PF3D7_0821600 (Polyribonucleotide 5'-hydroxyl-kinase Clp1, putative), Plasmodium falciparum

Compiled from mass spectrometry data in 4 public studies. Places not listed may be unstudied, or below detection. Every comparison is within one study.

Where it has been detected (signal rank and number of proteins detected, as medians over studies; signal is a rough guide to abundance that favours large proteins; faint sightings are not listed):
cultured cells; rank 920 of 3800 (2 studies, 770 to 1100)
gametocytes; rank 1400 of 4300 (1 study)
asexual blood stage (Plasmodium falciparum with Homo sapiens); rank 2000 of 5900 (1 study)
cultured cells (Plasmodium falciparum with Homo sapiens); rank 1400 of 2500 (1 study)